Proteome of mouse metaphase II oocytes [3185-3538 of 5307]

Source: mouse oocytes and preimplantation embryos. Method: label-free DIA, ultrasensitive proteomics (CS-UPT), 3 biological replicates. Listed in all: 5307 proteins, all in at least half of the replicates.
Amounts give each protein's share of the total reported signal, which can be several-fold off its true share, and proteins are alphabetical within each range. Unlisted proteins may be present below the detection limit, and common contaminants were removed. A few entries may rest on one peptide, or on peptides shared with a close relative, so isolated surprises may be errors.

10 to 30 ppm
Gene name	Name
Aak1	AP2-associated protein kinase 1
Abcb6	ATP-binding cassette sub-family B member 6
Abhd5	1-acylglycerol-3-phosphate O-acyltransferase ABHD5
Abt1	Activator of basal transcription 1
Acot1	Acyl-coenzyme A thioesterase 1
Add3	Gamma-adducin
Adprs	ADP-ribosylhydrolase ARH3
Afg2a	ATPase family gene 2 protein homolog A
Ago2	Protein argonaute-2
Agpat3	1-acyl-sn-glycerol-3-phosphate acyltransferase gamma
Akap10	A-kinase anchor protein 10, mitochondrial
Ambra1	Activating molecule in BECN1-regulated autophagy protein 1
Ano6	Anoctamin-6
Ap3d1	AP-3 complex subunit delta-1
Apex1	DNA repair nuclease/redox regulator APEX1
Aplp2	Amyloid beta precursor like protein 2
Arfip2	Arfaptin-2
Arg1	Arginase-1
Arhgap11a	Rho GTPase-activating protein 11A
Arid1b	AT-rich interactive domain-containing protein 1B
Arl1	ADP-ribosylation factor-like protein 1
Arpc5	Actin-related protein 2/3 complex subunit 5
Ascc1	Activating signal cointegrator 1 complex subunit 1
Atp6v0c	V-type proton ATPase 16 kDa proteolipid subunit c
Atp9a	Probable phospholipid-transporting ATPase IIA
Atrx	Transcriptional regulator ATRX
Atxn2	Ataxin-2
Baz1b	Tyrosine-protein kinase BAZ1B
Bcar1	Breast cancer anti-estrogen resistance protein 1
Bicd2	Protein bicaudal D homolog 2
Bloc1s4	Biogenesis of lysosome-related organelles complex 1 subunit 4
Bmp2k	BMP-2-inducible protein kinase
Bnip3l	BCL2/adenovirus E1B 19 kDa protein-interacting protein 3-like
Brcc3	Lys-63-specific deubiquitinase BRCC36
Brd1	Bromodomain-containing protein 1
Brd2	Bromodomain-containing protein 2
Bsdc1	BSD domain-containing protein 1
Btf3	Transcription factor BTF3
Casc3	Protein CASC3
Cbx5	Chromobox protein homolog 5
Ccar1	Cell division cycle and apoptosis regulator protein 1
Ccdc93	Coiled-coil domain-containing protein 93
Ccdc97	Coiled-coil domain-containing protein 97
Ccp110	Centriolar coiled-coil protein of 110 kDa
Cd36	Platelet glycoprotein 4
Cdc20	Cell division cycle protein 20 homolog
Cdca8	Borealin
Cds2	Phosphatidate cytidylyltransferase 2
Ceacam2	Cell adhesion molecule CEACAM2
Cfap36	Cilia- and flagella-associated protein 36
Chid1	Chitinase domain-containing protein 1
Chlsn	Cholesin
Ciapin1	Anamorsin
Cks1b	Cyclin-dependent kinases regulatory subunit 1
Cnnm4	Metal transporter CNNM4
Cnpy2	Protein canopy homolog 2
Cog2	Conserved oligomeric Golgi complex subunit 2
Comtd1	Catechol O-methyltransferase domain-containing protein 1
Coq3	Ubiquinone biosynthesis O-methyltransferase, mitochondrial
Cox6b2	Cytochrome c oxidase subunit 6B2
Cr1l	Complement component receptor 1-like protein
Cst3	Cystatin-C
Cyb561d2	Transmembrane reductase CYB561D2
Daam1	Disheveled-associated activator of morphogenesis 1
Dazap1	DAZ-associated protein 1
Ddb2	DNA damage-binding protein 2
Decr1	2,4-dienoyl-CoA reductase [(3E)-enoyl-CoA-producing], mitochondrial
Dimt1	Dimethyladenosine transferase
Dnajb6	DnaJ homolog subfamily B member 6
Dnajc2	DnaJ homolog subfamily C member 2
Dock1	Dedicator of cytokinesis protein 1
Dtnbp1	Dysbindin
Dusp14	Dual specificity protein phosphatase 14
Dvl2	Segment polarity protein dishevelled homolog DVL-2
Dym	Dymeclin
E2f5	Transcription factor E2F5
Edrf1	Erythroid differentiation-related factor 1
Efcab14	EF-hand calcium-binding domain-containing protein 14
Elp1	Elongator complex protein 1
Endog	Endonuclease G, mitochondrial
Eps8l3	Epidermal growth factor receptor kinase substrate 8-like protein 3
Ess2	Splicing factor ESS-2 homolog
Ewsr1	RNA-binding protein EWS
Exd1	piRNA biogenesis protein EXD1
Exosc5	Exosome complex component RRP46
Exosc8	Exosome complex component RRP43
Exosc9	Exosome complex component RRP45
Fam118a	Protein FAM118A
Fam118b	Protein FAM118B
Fam136a	Protein FAM136A
Fbxo22	F-box only protein 22
Fbxo40	F-box only protein 40
Fbxo42	F-box only protein 42
Fdx1	Adrenodoxin, mitochondrial
Fhod3	FH1/FH2 domain-containing protein 3
Flcn	Folliculin
Flot2	Flotillin-2
Fut8	Alpha-(1,6)-fucosyltransferase
G3bp1	Ras GTPase-activating protein-binding protein 1
Gdap2	Ganglioside-induced differentiation-associated protein 2
Gemin7	Gem-associated protein 7
Ggact	Gamma-glutamylaminecyclotransferase
Ggps1	Geranylgeranyl pyrophosphate synthase
Gipc1	PDZ domain-containing protein GIPC1
Gk5	Glycerol kinase 5
Gls	Glutaminase kidney isoform, mitochondrial
Glt8d1	Glycosyltransferase 8 domain-containing protein 1
Glul	Glutamine synthetase
Gmppa	Mannose-1-phosphate guanylyltransferase regulatory subunit alpha
Gns	N-acetylglucosamine-6-sulfatase
Golph3	Golgi phosphoprotein 3
Gphn	Gephyrin
Gpx6	Glutathione peroxidase 6
Gsdma	Gasdermin-A
Gsk3b	Glycogen synthase kinase-3 beta
Gstz1	Maleylacetoacetate isomerase
Gtf2a1	Transcription initiation factor IIA subunit 1
Gulo	L-gulonolactone oxidase
Gzf1	GDNF-inducible zinc finger protein 1
Haus3	HAUS augmin-like complex subunit 3
Hccs	Holocytochrome c-type synthase
Hif1an	Hypoxia-inducible factor 1-alpha inhibitor
Hirip3	HIRA-interacting protein 3
Hist2h2aa1	Histone H2A type 2-A
Hnrnpa0	Heterogeneous nuclear ribonucleoprotein A0
Hps5	BLOC-2 complex member HPS5
Hspb1	Heat shock protein beta-1
Hspbap1	HSPB1-associated protein 1
Htatip2	Protein HTATIP2
Ice1	Little elongation complex subunit 1
Ifrd1	Interferon-related developmental regulator 1
IntS13	Integrator complex subunit 13
Isy1	Pre-mRNA-splicing factor ISY1 homolog
Katnal1	Katanin p60 ATPase-containing subunit A-like 1
Kif13a	Kinesin-like protein KIF13A
Klf17	Krueppel-like factor 17
Kmt2c	Histone-lysine N-methyltransferase 2C
Leo1	RNA polymerase-associated protein LEO1
Lipt1	Lipoyl amidotransferase LIPT1, mitochondrial
Lpcat4	Lysophospholipid acyltransferase LPCAT4
Lrch4	Leucine-rich repeat and calponin homology domain-containing protein 4
Lsm12	Protein LSM12
Ltbp1	Latent-transforming growth factor beta-binding protein 1
Mad1l1	Mitotic spindle assembly checkpoint protein MAD1
Mad2l1bp	MAD2L1-binding protein
Madd	MAP kinase-activating death domain protein
Man1b1	Endoplasmic reticulum mannosyl-oligosaccharide 1,2-alpha-mannosidase
Map3k20	Mitogen-activated protein kinase kinase kinase 20
Map7	Ensconsin
Mapkap1	Target of rapamycin complex 2 subunit MAPKAP1
Mastl	Serine/threonine-protein kinase greatwall
Mdc1	Mediator of DNA damage checkpoint protein 1
Mdp1	Magnesium-dependent phosphatase 1
Med29	Mediator of RNA polymerase II transcription subunit 29
Med8	Mediator of RNA polymerase II transcription subunit 8
Metap1	Methionine aminopeptidase 1
Mfsd10	Major facilitator superfamily domain-containing protein 10
Mib1	E3 ubiquitin-protein ligase MIB1
Mix23	Protein MIX23
Mlh1	DNA mismatch repair protein Mlh1
Mlycd	Malonyl-CoA decarboxylase, mitochondrial
Mmaa	Methylmalonic aciduria type A homolog, mitochondrial
Morc3	MORC family CW-type zinc finger protein 3
Mospd2	Motile sperm domain-containing protein 2
Mre11	Double-strand break repair protein MRE11
Mrpl11	Large ribosomal subunit protein uL11m
Mrpl21	Large ribosomal subunit protein bL21m
Mrpl27	Large ribosomal subunit protein bL27m
Mrpl37	Large ribosomal subunit protein mL37
Mrpl38	Large ribosomal subunit protein mL38
Mrpl51	Large ribosomal subunit protein mL51
Mrps30	Large ribosomal subunit protein mL65
Mrps31	Small ribosomal subunit protein mS31
Mrtfb	Myocardin-related transcription factor B
Ms4a1	B-lymphocyte antigen CD20
Mtres1	Mitochondrial transcription rescue factor 1
Mycbp2	E3 ubiquitin-protein ligase MYCBP2
Naa25	N-alpha-acetyltransferase 25, NatB auxiliary subunit
Naa38	N-alpha-acetyltransferase 38, NatC auxiliary subunit
Nagk	N-acetyl-D-glucosamine kinase
Napsa	Napsin-A
Ndel1	Nuclear distribution protein nudE-like 1
Ndufa5	NADH dehydrogenase [ubiquinone] 1 alpha subcomplex subunit 5
Ndufaf2	NADH dehydrogenase [ubiquinone] 1 alpha subcomplex assembly factor 2
Ndufb7	NADH dehydrogenase [ubiquinone] 1 beta subcomplex subunit 7
Nedd1	Protein NEDD1
Nemp1	Nuclear envelope integral membrane protein 1
Nfatc2ip	NFATC2-interacting protein
Nmd3	60S ribosomal export protein NMD3
Nme2	Nucleoside diphosphate kinase B
Nobox	Homeobox protein NOBOX
Noct	Nocturnin
Nop10	H/ACA ribonucleoprotein complex subunit 3
Nop58	Nucleolar protein 58
Nos1	Nitric oxide synthase 1
Nrbp1	Nuclear receptor-binding protein
Nsa2	Ribosome biogenesis protein NSA2 homolog
Nsdhl	Sterol-4-alpha-carboxylate 3-dehydrogenase, decarboxylating
Nsrp1	Nuclear speckle splicing regulatory protein 1
Ntpcr	Cancer-related nucleoside-triphosphatase homolog
Nubp2	Cytosolic Fe-S cluster assembly factor NUBP2
Nudcd3	NudC domain-containing protein 3
Nudt16l1	Tudor-interacting repair regulator protein
Nuf2	Kinetochore protein Nuf2
Nxf1	Nuclear RNA export factor 1
Optn	Optineurin
Orc2	Origin recognition complex subunit 2
Osbpl10	Oxysterol-binding protein-related protein 10
Otud3	OTU domain-containing protein 3
Otud4	OTU domain-containing protein 4
Otud6b	Deubiquitinase OTUD6B
Pak4	Serine/threonine-protein kinase PAK 4
Palld	Palladin
Palm3	Paralemmin-3
Papss1	Bifunctional 3'-phosphoadenosine 5'-phosphosulfate synthase 1
Patl2	Protein PAT1 homolog 2
Pbk	Lymphokine-activated killer T-cell-originated protein kinase
Pdcd6	Programmed cell death protein 6
Pde6d	Retinal rod rhodopsin-sensitive cGMP 3',5'-cyclic phosphodiesterase subunit delta
Pdha2	Pyruvate dehydrogenase E1 component subunit alpha, testis-specific form, mitochondrial
Pdk1	[Pyruvate dehydrogenase (acetyl-transferring)] kinase isozyme 1, mitochondrial
Pdlim5	PDZ and LIM domain protein 5
Pelp1	Proline-, glutamic acid- and leucine-rich protein 1
Phospho2	Pyridoxal phosphate phosphatase PHOSPHO2
Phyhipl	Phytanoyl-CoA hydroxylase-interacting protein-like
Phykpl	5-phosphohydroxy-L-lysine phospho-lyase
Pigu	GPI-anchor transamidase component PIGU
Pih1d1	PIH1 domain-containing protein 1
Pip4p1	Type 1 phosphatidylinositol 4,5-bisphosphate 4-phosphatase
Pip5k1a	Phosphatidylinositol 4-phosphate 5-kinase type-1 alpha
Plcb3	1-phosphatidylinositol 4,5-bisphosphate phosphodiesterase beta-3
Plekhg3	Pleckstrin homology domain-containing family G member 3
Plp2	Proteolipid protein 2
Pmf1	Polyamine-modulated factor 1
Pnp	Purine nucleoside phosphorylase
Pnpla6	Patatin-like phospholipase domain-containing protein 6
Pold3	DNA polymerase delta subunit 3
Polm	DNA-directed DNA/RNA polymerase mu
Polr1c	DNA-directed RNA polymerases I and III subunit RPAC1
Ppef1	Serine/threonine-protein phosphatase with EF-hands 1
Ppp1r11	E3 ubiquitin-protein ligase PPP1R11
Ppp2r2a	Serine/threonine-protein phosphatase 2A 55 kDa regulatory subunit B alpha isoform
Prkar2a	cAMP-dependent protein kinase type II-alpha regulatory subunit
Prpf31	U4/U6 small nuclear ribonucleoprotein Prp31
Prpf38b	Pre-mRNA-splicing factor 38B
Prpf39	Pre-mRNA-processing factor 39
Psph	Phosphoserine phosphatase
Ptges2	Prostaglandin E synthase 2
Ptpn2	Tyrosine-protein phosphatase non-receptor type 2
Pym1	Partner of Y14 and mago
Q8VCE4	Uncharacterized protein C9orf40 homolog
Qrich1	Transcriptional regulator QRICH1
Rab23	Ras-related protein Rab-23
Rab3a	Ras-related protein Rab-3A
Rabggtb	Geranylgeranyl transferase type-2 subunit beta
Rad51	DNA repair protein RAD51 homolog 1
Rap2b	Ras-related protein Rap-2b
Rbbp5	Retinoblastoma-binding protein 5
Rbm15	RNA-binding protein 15
Rbm42	RNA-binding protein 42
Reep4	Receptor expression-enhancing protein 4
Reep6	Receptor expression-enhancing protein 6
Rfc5	Replication factor C subunit 5
Rims3	Regulating synaptic membrane exocytosis protein 3
Rps6ka6	Ribosomal protein S6 kinase alpha-6
Rrp36	Ribosomal RNA processing protein 36 homolog
Rtn4ip1	NAD(P)H oxidoreductase RTN4IP1, mitochondrial
Scrn2	Secernin-2
Sdhc	Succinate dehydrogenase cytochrome b560 subunit, mitochondrial
Sdhd	Succinate dehydrogenase [ubiquinone] cytochrome b small subunit, mitochondrial
Serpinb6	Serpin B6
Setd6	N-lysine methyltransferase SETD6
Shkbp1	SH3KBP1-binding protein 1
Skt	Sickle tail protein
Slain2	SLAIN motif-containing protein 2
Slc12a2	Solute carrier family 12 member 2
Slc16a1	Monocarboxylate transporter 1
Slc23a2	Solute carrier family 23 member 2
Slc26a2	Sulfate transporter
Slc27a4	Long-chain fatty acid transport protein 4
Slc35b3	Adenosine 3'-phospho 5'-phosphosulfate transporter 2
Slc38a10	Solute carrier family 38 member 10
Slc44a1	Choline transporter-like protein 1
Slc7a5	Large neutral amino acids transporter small subunit 1
Smarca2	SWI/SNF-related matrix-associated actin-dependent regulator of chromatin subfamily A member 2
Smarcb1	SWI/SNF-related matrix-associated actin-dependent regulator of chromatin subfamily B member 1
Smarcc2	SWI/SNF complex subunit SMARCC2
Smg1	Serine/threonine-protein kinase SMG1
Smpd4	Sphingomyelin phosphodiesterase 4
Snapin	SNARE-associated protein Snapin
Snrnp40	U5 small nuclear ribonucleoprotein 40 kDa protein
Snrpf	Small nuclear ribonucleoprotein F
Spp2	Secreted phosphoprotein 24
Srp14	Signal recognition particle 14 kDa protein
Srp68	Signal recognition particle subunit SRP68
Srrm1	Serine/arginine repetitive matrix protein 1
Ssr3	Translocon-associated protein subunit gamma
Stk4	Serine/threonine-protein kinase 4
Strbp	Spermatid perinuclear RNA-binding protein
Strn3	Striatin-3
Stx18	Syntaxin-18
Syap1	Synapse-associated protein 1
Taf9b	Transcription initiation factor TFIID subunit 9B
Talpid3	Protein TALPID3
Tanc1	Protein TANC1
Tars2	Threonine--tRNA ligase, mitochondrial
Tbc1d10b	TBC1 domain family member 10B
Tcn2	Transcobalamin-2
Tdh	L-threonine 3-dehydrogenase, mitochondrial
Tdrp	Testis development-related protein
Tenm4	Teneurin-4
Tesk2	Dual specificity testis-specific protein kinase 2
Thoc2	THO complex subunit 2
Thoc3	THO complex subunit 3
Timm23	Mitochondrial import inner membrane translocase subunit Tim23
Tmem143	Transmembrane protein 143
Topbp1	DNA topoisomerase 2-binding protein 1
Tpm2	Tropomyosin beta chain
Tpm4	Tropomyosin alpha-4 chain
Trappc12	Trafficking protein particle complex subunit 12
Trim33	E3 ubiquitin-protein ligase TRIM33
Triobp	TRIO and F-actin-binding protein
Trip10	Cdc42-interacting protein 4
Trpc4ap	Short transient receptor potential channel 4-associated protein
Tspan14	Tetraspanin-14
Ttl	Tubulin--tyrosine ligase
Ttn	Titin
Tubal3	Tubulin alpha chain-like 3
Tvp23b	Golgi apparatus membrane protein TVP23 homolog B
Twf2	Twinfilin-2
Txnrd3	Thioredoxin reductase 3
U2af1	Splicing factor U2AF 35 kDa subunit
Ubqln2	Ubiquilin-2
Usp16	Ubiquitin carboxyl-terminal hydrolase 16
Usp39	Ubiquitin carboxyl-terminal hydrolase 39
Utp18	U3 small nucleolar RNA-associated protein 18 homolog
Vps35l	VPS35 endosomal protein-sorting factor-like
Vps53	Vacuolar protein sorting-associated protein 53 homolog
Washc1	WASH complex subunit 1
Washc3	WASH complex subunit 3
Wdr47	WD repeat-containing protein 47
Wdr77	Methylosome protein WDR77
Wdr81	WD repeat-containing protein 81
Wdsub1	WD repeat, SAM and U-box domain-containing protein 1
Wipf2	WAS/WASL-interacting protein family member 2
Wrn	Bifunctional 3'-5' exonuclease/ATP-dependent helicase WRN
Wwox	WW domain-containing oxidoreductase
Xrn1	5'-3' exoribonuclease 1
Xylb	Xylulose kinase
Yipf1	Protein YIPF1
Zc3h15	Zinc finger CCCH domain-containing protein 15
Znf592	Zinc finger protein 592
Znf830	Zinc finger protein 830
Zup1	Zinc finger-containing ubiquitin peptidase 1